== PA1837 – DUF934 domain-containing protein, Pseudomonas aeruginosa [Q9I2Q8] ==

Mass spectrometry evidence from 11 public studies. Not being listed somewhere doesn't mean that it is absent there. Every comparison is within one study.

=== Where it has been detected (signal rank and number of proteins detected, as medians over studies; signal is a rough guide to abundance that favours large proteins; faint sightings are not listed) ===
  cultured cells	no. 1100 of 2800 (9 studies, middle half 930 to 1300)
  cultured cells (Pseudomonas aeruginosa with Pseudomonas phage phiKZ)	no. 1200 of 3000 (2 studies, 970 to 1500)
  intracellular in epithelial cells (Pseudomonas aeruginosa with Homo sapiens)	no. 1800 of 4200 (1 study)

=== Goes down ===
  Pseudomonas aeruginosa cultured in LB medium to early stationary phase | oxaborole-resistant mutant 7 vs wild type | 1.5x (n=4)
  Pseudomonas aeruginosa cultured in LB medium to early stationary phase | oxaborole-resistant mutant 11 vs wild type | 1.6x (n=4)

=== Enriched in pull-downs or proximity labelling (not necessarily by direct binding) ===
  pull-downs from Pseudomonas aeruginosa PAO1 lysate with immobilized DXPS-ABP 1 adducts | DXPS-ABP 1 adduct pull-down vs biotin control | 2x (n=3, technical repeats)